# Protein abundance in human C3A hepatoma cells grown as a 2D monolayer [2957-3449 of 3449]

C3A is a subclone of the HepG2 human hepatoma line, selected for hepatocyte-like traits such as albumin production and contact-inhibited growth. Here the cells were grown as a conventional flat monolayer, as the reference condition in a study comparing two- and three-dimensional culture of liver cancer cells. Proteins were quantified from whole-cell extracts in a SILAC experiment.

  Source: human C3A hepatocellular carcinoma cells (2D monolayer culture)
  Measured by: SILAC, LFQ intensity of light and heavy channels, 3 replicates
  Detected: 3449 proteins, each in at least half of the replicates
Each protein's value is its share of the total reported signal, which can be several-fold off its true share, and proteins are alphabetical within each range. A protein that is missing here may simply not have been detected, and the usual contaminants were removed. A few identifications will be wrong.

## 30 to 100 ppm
Iron-sulfur clusters transporter ABCB7, mitochondrial (ABCB7); Ankyrin repeat and SAM domain-containing protein 1A (ANKS1A); AP-1 complex subunit gamma-like 2 (AP1G2); ADP-ribosylation factor-like protein 6-interacting protein 4 (ARL6IP4); Beta-arrestin-2 (ARRB2); Branched-chain alpha-ketoacid dehydrogenase kinase (BCKDK); Lys-63-specific deubiquitinase BRCC36 (BRCC3); Calcineurin B homologous protein 1 (CHP1); Selenocysteine-specific elongation factor (EEFSEC); Ectonucleotide pyrophosphatase/phosphodiesterase family member 3 (ENPP3); Exosome complex component RRP45 (EXOSC9); 5-taurinomethyluridine-[tRNA] synthase subunit GTPB3, mitochondrial (GTPBP3); Guanylate kinase (GUK1); Phosphatidylinositide phosphatase SAC2 (INPP5F); Iron-sulfur cluster assembly enzyme ISCU (ISCU); Leucine-rich repeat flightless-interacting protein 2 (LRRFIP2); Methylmalonyl-CoA epimerase, mitochondrial (MCEE); Alpha-N-acetylglucosaminidase (NAGLU); Serine/threonine-protein phosphatase 6 regulatory subunit 2 (PPP6R2); Protein kinase C delta type (PRKCD); RNA exonuclease 4 (REXO4).
Sorbin and SH3 domain-containing protein 2 (SORBS2); Dimethyladenosine transferase 2, mitochondrial (TFB2M); Mitochondrial import inner membrane translocase subunit Tim17-B (TIMM17B); Transmembrane protein 120A (TMEM120A); TATA element modulatory factor (TMF1); Protein O-mannosyl-transferase TMTC3 (TMTC3); Ubiquitin conjugation factor E4 B (UBE4B); Ubiquitin-like domain-containing CTD phosphatase 1 (UBLCP1); Vacuolar protein sorting-associated protein 33A (VPS33A); Synaptobrevin homolog YKT6 (YKT6); Zinc finger CCCH-type antiviral protein 1-like (ZC3HAV1L); Zinc finger protein 787 (ZNF787).

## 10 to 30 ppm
Acetoacetyl-CoA synthetase (AACS); Active breakpoint cluster region-related protein (ABR); Adenosine deaminase (ADA); Activity-dependent neuroprotector homeobox protein (ADNP); Agrin (AGRN); S-adenosylhomocysteine hydrolase-like protein 1 (AHCYL1/AHCYL2); Proline-rich AKT1 substrate 1 (AKT1S1); RNA demethylase ALKBH5 (ALKBH5); Ankyrin repeat and KH domain-containing protein 1 (ANKHD1); Serine/threonine-protein phosphatase 6 regulatory ankyrin repeat subunit A (ANKRD28); Annexin A1 (ANXA1); Apolipoprotein L1 (APOL1); ADP-ribosylation factor GTPase-activating protein 2 (ARFGAP2); Brefeldin A-inhibited guanine nucleotide-exchange protein 1 (ARFGEF1); Rho guanine nucleotide exchange factor 2 (ARHGEF2); AT-rich interactive domain-containing protein 1A (ARID1A); Armadillo repeat-containing X-linked protein 3 (ARMCX3); Beta-arrestin-1 (ARRB1); Histone chaperone ASF1A (ASF1A/ASF1B); Probable bifunctional dTTP/UTP pyrophosphatase/methyltransferase protein (ASMTL); Autophagy-related protein 9A (ATG9A); V-type proton ATPase subunit F (ATP6V1F); ATP synthase mitochondrial F1 complex assembly factor 1 (ATPAF1); BAG family molecular chaperone regulator 3 (BAG3); Tyrosine-protein kinase BAZ1B (BAZ1B); Breast cancer anti-estrogen resistance protein 1 (BCAR1); BEN domain-containing protein 3 (BEND3); Nucleosome-remodeling factor subunit BPTF (BPTF).
BRO1 domain-containing protein BROX (BROX); BSD domain-containing protein 1 (BSDC1); UPF0598 protein C8orf82 (C8orf82); Carbonic anhydrase 5A, mitochondrial (CA5A); Calcium/calmodulin-dependent protein kinase type 1 (CAMK1); Caspase-6 (CASP6); 3-oxoacyl-[acyl-carrier-protein] reductase (CBR4); Coiled-coil domain-containing protein 137 (CCDC137); Coiled-coil domain-containing protein 43 (CCDC43); Translation initiation factor eIF2 assembly protein (CDC123); Cell division cycle protein 27 homolog (CDC27); Pre-mRNA-processing factor 17 (CDC40); Cyclin-dependent kinase 12 (CDK12); CDKN2A-interacting protein (CDKN2AIP); Centrin-2 (CETN2); Chromodomain-helicase-DNA-binding protein 1 (CHD1); Chromodomain-helicase-DNA-binding protein 1-like (CHD1L); Creatine kinase B-type (CKB); Bis(monoacylglycero)phosphate synthase CLN5 (CLN5); CCR4-NOT transcription complex subunit 10 (CNOT10); CCR4-NOT transcription complex subunit 7 (CNOT7); Cytochrome c oxidase assembly factor 7 (COA7); Conserved oligomeric Golgi complex subunit 5 (COG5); COP9 signalosome complex subunit 7b (COPS7B); Coactosin-like protein (COTL1); Cyclic AMP-responsive element-binding protein 1 (CREB1/ATF1); Cysteine-rich protein 2 (CRIP2); Copper homeostasis protein cutC homolog (CUTC).
Spliceosome-associated protein CWC27 homolog (CWC27); Dystroglycan 1 (DAG1); Deoxycytidine kinase (DCK); mRNA-decapping enzyme 1A (DCP1A); DCN1-like protein 5 (DCUN1D5); Probable ATP-dependent RNA helicase DDX20 (DDX20); DENN domain-containing protein 10 (DENND10/DENND10P1); Dihydroorotate dehydrogenase (quinone), mitochondrial (DHODH); ATP-dependent RNA helicase DHX33 (DHX33); ATP-dependent DNA/RNA helicase DHX36 (DHX36); ATP-dependent RNA helicase DHX8 (DHX8); Death-inducer obliterator 1 (DIDO1); DIS3-like exonuclease 2 (DIS3L2); Dynein axonemal assembly factor 10 (DNAAF10); Dynein axonemal assembly factor 5 (DNAAF5); DnaJ homolog subfamily C member 2 (DNAJC2); Dedicator of cytokinesis protein 7 (DOCK7); Deoxyhypusine hydroxylase (DOHH); Dr1-associated corepressor (DRAP1); Endothelin-converting enzyme 1 (ECE1); Polycomb protein EED (EED); EH domain-containing protein 4 (EHD4); Eukaryotic translation initiation factor 2D (EIF2D); Protein enabled homolog (ENAH); Endonuclease G, mitochondrial (ENDOG); Ectonucleotide pyrophosphatase/phosphodiesterase family member 1 (ENPP1); Band 4.1-like protein 1 (EPB41L1); GTPase Era, mitochondrial (ERAL1).
General transcription and DNA repair factor IIH helicase/translocase subunit XPB (ERCC3); Endoplasmic reticulum lectin 1 (ERLEC1); Electron transfer flavoprotein-ubiquinone oxidoreductase, mitochondrial (ETFDH); Exocyst complex component 1 (EXOC1); Exocyst complex component 3 (EXOC3); Exocyst complex component 4 (EXOC4); Exocyst complex component 5 (EXOC5); FAS-associated death domain protein (FADD); Protein FAM107B (FAM107B); Protein FAM114A2 (FAM114A2); Protein FAM91A1 (FAM91A1); Tyrosine-protein kinase Fer (FER); Peptidyl-prolyl cis-trans isomerase FKBP9 (FKBP9); Fibronectin type-III domain-containing protein 3A (FNDC3A); Fos-related antigen 2 (FOSL2); Forkhead box protein K1 (FOXK1); RNA-binding protein FXR2 (FXR2); GA-binding protein alpha chain (GABPA); Transcriptional repressor p66-beta (GATAD2B); Ganglioside-induced differentiation-associated protein 1 (GDAP1); Growth/differentiation factor 15 (GDF15); ADP-ribosylation factor-binding protein GGA1 (GGA1); Geranylgeranyl pyrophosphate synthase (GGPS1); GH3 domain-containing protein (GHDC); PDZ domain-containing protein GIPC1 (GIPC1); Glomulin (GLMN); Guanine nucleotide-binding protein G(q) subunit alpha (GNAQ); Golgin subfamily A member 5 (GOLGA5).
Golgi-associated PDZ and coiled-coil motif-containing protein (GOPC); G patch domain-containing protein 8 (GPATCH8); Glycerol-3-phosphate dehydrogenase 1-like protein (GPD1L); Glycerol-3-phosphate dehydrogenase, mitochondrial (GPD2); Glutathione peroxidase 2 (GPX2); Phospholipid hydroperoxide glutathione peroxidase GPX4 (GPX4); GRIP1-associated protein 1 (GRIPAP1); Transcription initiation factor IIE subunit beta (GTF2E2); General transcription factor IIH subunit 2 (GTF2H2/GTF2H2C); General transcription factor 3C polypeptide 2 (GTF3C2); Putative GTP-binding protein 6 (GTPBP6); Glycogen [starch] synthase, muscle (GYS1); HCLS1-associated protein X-1 (HAX1); Probable E3 ubiquitin-protein ligase HERC4 (HERC4); Homocysteine-responsive endoplasmic reticulum-resident ubiquitin-like domain member 1 protein (HERPUD1); Protein HEXIM2 (HEXIM2); Hsp70-binding protein 1 (HSPBP1); Huntingtin (HTT); Isoamyl acetate-hydrolyzing esterase 1 homolog (IAH1); Immunoglobulin-binding protein 1 (IGBP1); Inhibin beta E chain (INHBE); Insulin receptor (INSR); Integrator complex subunit 3 (INTS3); Iron-responsive element-binding protein 2 (IREB2); E3 ubiquitin-protein ligase Itchy homolog (ITCH); Integrin beta-4 (ITGB4); Intersectin-2 (ITSN2); Protein jagged-1 (JAG1).
KN motif and ankyrin repeat domain-containing protein 1 (KANK1); Kinesin-like protein KIF2A (KIF2A); KIF-binding protein (KIFBP); Kinesin light chain 2 (KLC2); Kynurenine--oxoglutarate transaminase 1 (KYAT1); Laminin subunit gamma-1 (LAMC1); Leucine carboxyl methyltransferase 1 (LCMT1); Lipid droplet-associated hydrolase (LDAH); Galectin-8 (LGALS8); DNA ligase 1 (LIG1); LLGL scribble cell polarity complex component 2 (LLGL2); Leucine-rich repeat-containing protein 1 (LRRC1); Leucine-rich repeat-containing protein 40 (LRRC40); E3 ubiquitin-protein ligase LRSAM1 (LRSAM1); Large subunit GTPase 1 homolog (LSG1); Protein LSM14 homolog A (LSM14A); Putative RNA-binding protein Luc7-like 1 (LUC7L); ADP-ribose glycohydrolase MACROD1 (MACROD1); Membrane-associated guanylate kinase, WW and PDZ domain-containing protein 1 (MAGI1); Microtubule-associated protein 1S (MAP1S); Dual specificity mitogen-activated protein kinase kinase 4 (MAP2K4); Mitogen-activated protein kinase kinase kinase kinase 3 (MAP4K3); Mitogen-activated protein kinase 8 (MAPK8); Muscleblind-like protein 3 (MBNL3); DNA replication licensing factor MCM2 (MCM2); DNA replication licensing factor MCM4 (MCM4); DNA replication licensing factor MCM5 (MCM5); DNA replication licensing factor MCM6 (MCM6).
DNA replication licensing factor MCM7 (MCM7); Mini-chromosome maintenance complex-binding protein (MCMBP); Mapk-regulated corepressor-interacting protein 1 (MCRIP1); Mediator of RNA polymerase II transcription subunit 20 (MED20); 7SK snRNA methylphosphate capping enzyme (MEPCE); Calcium uptake protein 1, mitochondrial (MICU1); Proliferation marker protein Ki-67 (MKI67); E3 ubiquitin-protein ligase makorin-2 (MKRN2); ER membrane protein complex subunit 5 (MMGT1); Mortality factor 4-like protein 2 (MORF4L2); Myosin phosphatase Rho-interacting protein (MPRIP); Methylthioribose-1-phosphate isomerase (MRI1); Large ribosomal subunit protein mL42 (MRPL42); Large ribosomal subunit protein mL54 (MRPL54); Ribosome-recycling factor, mitochondrial (MRRF); Magnesium transporter MRS2 homolog, mitochondrial (MRS2); Moesin (MSN); Metastasis-associated protein MTA1 (MTA1); Myotubularin (MTM1); Microtubule-associated tumor suppressor 1 (MTUS1); Mitotic-spindle organizing protein 2A (MZT2A/MZT2B); N-alpha-acetyltransferase 35, NatC auxiliary subunit (NAA35); Arylamine N-acetyltransferase 1 (NAT1); ATP-dependent (S)-NAD(P)H-hydrate dehydratase (NAXD); SH2/SH3 adapter protein NCK1 (NCK1); E3 ubiquitin-protein ligase NEDD4 (NEDD4); Negative elongation factor C/D (NELFCD); Negative elongation factor E (NELFE).
NF-X1-type zinc finger protein NFXL1 (NFXL1); Notchless protein homolog 1 (NLE1); Polynucleotide 5'-hydroxyl-kinase NOL9 (NOL9); 5'-nucleotidase domain-containing protein 1 (NT5DC1); N-terminal Xaa-Pro-Lys N-methyltransferase 1 (NTMT1); Cytosolic Fe-S cluster assembly factor NUBP2 (NUBP2); FMR1-interacting protein NUFIP2 (NUFIP2); Nucleoporin NUP188 (NUP188); Occludin (OCLN); Optineurin (OPTN); Oxysterol-binding protein-related protein 3 (OSBPL3); Phosphofurin acidic cluster sorting protein 1 (PACS1); Serine/threonine-protein kinase PAK 1 (PAK1); Protein PAT1 homolog 1 (PATL1); PRKC apoptosis WT1 regulator protein (PAWR); mRNA (2'-O-methyladenosine-N(6)-)-methyltransferase (PCIF1); PDZ and LIM domain protein 7 (PDLIM7); [Pyruvate dehydrogenase [acetyl-transferring]]-phosphatase 1, mitochondrial (PDP1); Peroxisomal biogenesis factor 19 (PEX19); 6-phosphofructo-2-kinase/fructose-2,6-bisphosphatase 4 (PFKFB4); ATP-dependent 6-phosphofructokinase, platelet type (PFKP); Phosphorylated adapter RNA export protein (PHAX); PH-interacting protein (PHIP); Phosphorylase b kinase regulatory subunit alpha, liver isoform (PHKA2); Phosphatidylinositol 4-kinase alpha (PI4KA); GPI-anchor transamidase component PIGU (PIGU); Phosphatidylinositol 4-phosphate 3-kinase C2 domain-containing subunit alpha (PIK3C2A); Phosphatidylinositol 3-kinase regulatory subunit beta (PIK3R2).
Serine/threonine-protein kinase N2 (PKN2); Phospholipase A-2-activating protein (PLAA); 1-phosphatidylinositol 4,5-bisphosphate phosphodiesterase beta-1 (PLCB1); Plasminogen receptor (KT) (PLGRKT); Xaa-Arg dipeptidase (PM20D2); Protein PML (PML); Bifunctional polynucleotide phosphatase/kinase (PNKP); Protein O-glucosyltransferase 3 (POGLUT3); DNA-directed RNA polymerase II subunit RPB7 (POLR2G); DNA-directed RNA polymerase II subunit RPB11-a (POLR2J/POLR2J3/POLR2J2); DNA-directed RNA polymerases I, II, and III subunit RPABC5 (POLR2L); DNA-directed RNA polymerase III subunit RPC2 (POLR3B); DNA-directed RNA polymerase III subunit RPC4 (POLR3D); DNA-directed RNA polymerase III subunit RPC5 (POLR3E); Ribonucleases P/MRP protein subunit POP1 (POP1); POU domain, class 2, transcription factor 1 (POU2F1/POU2F3); Protein phosphatase 1F (PPM1F); Protein phosphatase 1H (PPM1H); Serine/threonine-protein phosphatase 2A 65 kDa regulatory subunit A beta isoform (PPP2R1B); Proline-rich protein PRCC (PRCC); Protein kinase C iota type (PRKCI); Protein arginine N-methyltransferase 3 (PRMT3); Pre-mRNA-splicing factor 38B (PRPF38B); PC4 and SFRS1-interacting protein (PSIP1); Proteasome activator complex subunit 4 (PSME4); Proteasome assembly chaperone 4 (PSMG4); N-acetyltaurine hydrolase (PTER); Focal adhesion kinase 1 (PTK2).
Tyrosine-protein phosphatase non-receptor type 12 (PTPN12); Tyrosine-protein phosphatase non-receptor type 2 (PTPN2); Receptor-type tyrosine-protein phosphatase F (PTPRF); Receptor-type tyrosine-protein phosphatase kappa (PTPRK); Transcriptional regulator protein Pur-beta (PURB); tRNA pseudouridine synthase Pus10 (PUS10); Ras-related protein Rab-13 (RAB13); Ras-related protein Rab-22A (RAB22A); Ras-related protein Rab-43 (RAB43); Ras-related protein Rab-9A (RAB9A); Rab GTPase-binding effector protein 2 (RABEP2); Rab5 GDP/GTP exchange factor (RABGEF1); Guanine nucleotide exchange factor MSS4 (RABIF); Rab-like protein 6 (RABL6); Ral GTPase-activating protein subunit beta (RALGAPB); Rap1 GTPase-GDP dissociation stimulator 1 (RAP1GDS1); Ras GTPase-activating protein 1 (RASA1); Pre-mRNA-splicing factor RBM22 (RBM22); RNA-binding protein 27 (RBM27); RNA-binding protein 34 (RBM34); Retinol dehydrogenase 10 (RDH10); Replication factor C subunit 1 (RFC1); Replication factor C subunit 2 (RFC2); Rho-related GTP-binding protein RhoF (RHOF); Mitochondrial Rho GTPase 1 (RHOT1); Serine/threonine-protein kinase RIO3 (RIOK3); Ribosomal oxygenase 2 (RIOX2); E3 ubiquitin-protein ligase RNF114 (RNF114).
E3 ubiquitin-protein ligase RNF181 (RNF181); E3 ubiquitin-protein ligase BRE1A (RNF20); E3 ubiquitin-protein ligase RNF213 (RNF213); E3 ubiquitin-protein ligase BRE1B (RNF40); mRNA-capping enzyme (RNGTT); Protein XRP2 (RP2); Replication protein A 14 kDa subunit (RPA3); Ribosome production factor 1 (RPF1); Ribonuclease P protein subunit p30 (RPP30); Ribonuclease P protein subunit p38 (RPP38); Ribosomal protein S6 kinase beta-2 (RPS6KB2); Ras-related GTP-binding protein A (RRAGA/RRAGB); Remodeling and spacing factor 1 (RSF1); RUN and FYVE domain-containing protein 1 (RUFY1); Protein scribble homolog (SCRIB); Syntenin-1 (SDCBP); Protein transport protein Sec24B (SEC24B); Septin-10 (SEPTIN10); Septin-6 (SEPTIN6); Serpin B8 (SERPINB8); Plasminogen activator inhibitor 1 (SERPINE1); SH3 domain-containing kinase-binding protein 1 (SH3KBP1); SHC-transforming protein 1 (SHC1); Superkiller complex protein 3 (SKIC3); Solute carrier family 2, facilitated glucose transporter member 2 (SLC2A2); Kanadaptin (SLC4A1AP); Sodium- and chloride-dependent creatine transporter 1 (SLC6A8); SWI/SNF-related matrix-associated actin-dependent regulator of chromatin subfamily D member 2 (SMARCD2).
Structural maintenance of chromosomes protein 4 (SMC4); Small integral membrane protein 20 (SMIM20); Sphingomyelin phosphodiesterase 4 (SMPD4); Beta-2-syntrophin (SNTB2); Sorting nexin-27 (SNX27); Sorting nexin-8 (SNX8); Vinexin (SORBS3); SPARC (SPARC); Testican-2 (SPOCK2); SPRY domain-containing protein 7 (SPRYD7); S1 RNA-binding domain-containing protein 1 (SRBD1); Cohesin subunit SA-2 (STAG2); Signal transducing adapter molecule 2 (STAM2); Signal transducer and activator of transcription 2 (STAT2); Signal transducer and activator of transcription 6 (STAT6); Spermatid perinuclear RNA-binding protein (STRBP); Syntaxin-18 (STX18); Syntaxin-binding protein 1 (STXBP1); Polycomb protein SUZ12 (SUZ12); Switch-associated protein 70 (SWAP70); Synaptojanin-2 (SYNJ2); Antigen peptide transporter 1 (TAP1); TBC1 domain family member 5 (TBC1D5); TBC1 domain family member 9B (TBC1D9B); F-box-like/WD repeat-containing protein TBL1XR1 (TBL1XR1); Tyrosyl-DNA phosphodiesterase 2 (TDP2); Transcriptional enhancer factor TEF-1 (TEAD1/TEAD3); Telomeric repeat-binding factor 2 (TERF2).
Telomeric repeat-binding factor 2-interacting protein 1 (TERF2IP); Testis-expressed protein 10 (TEX10); Tight junction-associated protein 1 (TJAP1); Transmembrane protein 177 (TMEM177); Transmembrane protein 59 (TMEM59); Transmembrane protein 87B (TMEM87B); Trimethyllysine dioxygenase, mitochondrial (TMLHE); Tumor necrosis factor receptor superfamily member 10B (TNFRSF10B); Transportin-3 (TNPO3); Tensin-1 (TNS1); Tumor protein p63-regulated gene 1-like protein (TPRG1L); TP53-regulated inhibitor of apoptosis 1 (TRIAP1); E3 ubiquitin-protein ligase TRIM33 (TRIM33); Triple functional domain protein (TRIO); tRNA (guanine(27)-N(2))-dimethyltransferase (TRMT1L); tRNA (guanine(37)-N(1))-methyltransferase (TRMT5); tRNA (adenine(58)-N(1))-methyltransferase catalytic subunit TRMT61A (TRMT61A); Tetraspanin-14 (TSPAN14); Tetratricopeptide repeat protein 4 (TTC4); Tubulin alpha-4A chain (TUBA4A); Tubulin beta-6 chain (TUBB6); Gamma-tubulin complex component 2 (TUBGCP2); Thioredoxin domain-containing protein 9 (TXNDC9); Thioredoxin-like protein 4A (TXNL4A); UDP-N-acetylhexosamine pyrophosphorylase (UAP1); UDP-N-acetylhexosamine pyrophosphorylase-like protein 1 (UAP1L1); Ubiquitin-like protein 4A (UBL4A); Ufm1-specific protease 2 (UFSP2).
Uridine phosphorylase 1 (UPP1); Ubiquinol-cytochrome c reductase complex assembly factor 1 (UQCC1); Nucleolar pre-ribosomal-associated protein 1 (URB1); Vesicle transport protein USE1 (USE1); Ubiquitin carboxyl-terminal hydrolase 15 (USP15); Ubiquitin carboxyl-terminal hydrolase 24 (USP24); Ubiquitin carboxyl-terminal hydrolase 34 (USP34); Ubiquitin carboxyl-terminal hydrolase 47 (USP47); Ubiquitin carboxyl-terminal hydrolase 48 (USP48); Ubiquitin carboxyl-terminal hydrolase 8 (USP8); Protein VAC14 homolog (VAC14); Vimentin (VIM); Vacuolar protein-sorting-associated protein 36 (VPS36); Vacuolar protein sorting-associated protein 37A (VPS37A); Serine/threonine-protein kinase VRK1 (VRK1); Wings apart-like protein homolog (WAPL); Actin-binding protein WASF2 (WASF2); WD repeat-containing protein 70 (WDR70); WD repeat domain phosphoinositide-interacting protein 1 (WIPI1); Pre-mRNA-splicing regulator WTAP (WTAP); YEATS domain-containing protein 4 (YEATS4); Protein YIPF6 (YIPF6); Zinc finger CCCH domain-containing protein 18 (ZC3H18); Zinc finger CCCH domain-containing protein 4 (ZC3H4); Zinc finger CCCH-type with G patch domain-containing protein (ZGPAT); MYND-type zinc finger-containing chromatin reader ZMYND8 (ZMYND8); Zinc finger protein 346 (ZNF346); Zinc finger protein 512B (ZNF512B).
Zinc finger protein 638 (ZNF638); Zinc finger protein 830 (ZNF830).

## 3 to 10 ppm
Adhesion G-protein coupled receptor G6 (ADGRG6); Alkyldihydroxyacetonephosphate synthase, peroxisomal (AGPS); Protein AHNAK2 (AHNAK2); RAC-alpha serine/threonine-protein kinase (AKT1); Amyloid-beta precursor protein (APP); Brefeldin A-inhibited guanine nucleotide-exchange protein 3 (ARFGEF3); Arginase-2, mitochondrial (ARG2); Ubiquitin-like modifier-activating enzyme ATG7 (ATG7); BAR/IMD domain-containing adapter protein 2 (BAIAP2); B-cell lymphoma/leukemia 10 (BCL10); Dual E2 ubiquitin-conjugating enzyme/E3 ubiquitin-protein ligase BIRC6 (BIRC6); Carbonic anhydrase 9 (CA9); Caveolin-1 (CAV1); Serine/threonine-protein kinase MRCK beta (CDC42BPB); CGG triplet repeat-binding protein 1 (CGGBP1); Protein CUSTOS (CUSTOS); Pre-mRNA-splicing factor CWC22 homolog (CWC22); DCN1-like protein 3 (DCUN1D3); DnaJ homolog subfamily C member 13 (DNAJC13); EMILIN-1 (EMILIN1); Endonuclease domain-containing 1 protein (ENDOD1); Epidermal growth factor receptor substrate 15 (EPS15); Endoplasmic reticulum aminopeptidase 2 (ERAP2); ERBB receptor feedback inhibitor 1 (ERRFI1); Peptidyl-prolyl cis-trans isomerase FKBP7 (FKBP7); Glypican-6 (GPC6); Growth hormone-regulated TBC protein 1 (GRTP1).
Protein HGH1 homolog (HGH1); Integrin alpha-3 (ITGA3); L-lactate dehydrogenase B chain (LDHB); E3 ubiquitin-protein transferase MAEA (MAEA); Midkine (MDK); RNA N(6)-adenosine-methyltransferase METTL16 (METTL16); Neprilysin (MME); Serine/threonine-protein kinase Nek7 (NEK7); Nicotinamide N-methyltransferase (NNMT); NudC domain-containing protein 3 (NUDCD3); Partitioning defective 3 homolog (PARD3); Pleckstrin homology domain-containing family A member 7 (PLEKHA7); Rab GTPase-binding effector protein 1 (RABEP1); Chaperone Ric-8A (RIC8A); GTP-binding protein Rit1 (RIT1); Ras-related protein R-Ras (RRAS); Ribonucleoside-diphosphate reductase large subunit (RRM1); Protein S100-A10 (S100A10); Structural maintenance of chromosomes protein 2 (SMC2); Transgelin-2 (TAGLN2); Antigen peptide transporter 2 (TAP2); TBC1 domain family member 15 (TBC1D15); Talin-2 (TLN2); DNA topoisomerase 2-alpha (TOP2A); TP53-binding protein 1 (TP53BP1); Tropomyosin alpha-1 chain (TPM1); Gamma-tubulin complex component 3 (TUBGCP3).
Ubiquitin conjugation factor E4 A (UBE4A); E3 ubiquitin-protein ligase UBR5 (UBR5); Ubiquitin carboxyl-terminal hydrolase 4 (USP4); Serine/threonine-protein kinase WNK1 (WNK1); Zinc finger MYM-type protein 3 (ZMYM3); Zinc finger protein 687 (ZNF687).

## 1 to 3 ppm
Caveolae-associated protein 1 (CAVIN1); Erbin (ERBIN); Filamin-C (FLNC); Keratin, type II cytoskeletal 7 (KRT7); Microtubule-associated protein 1B (MAP1B); Myoferlin (MYOF).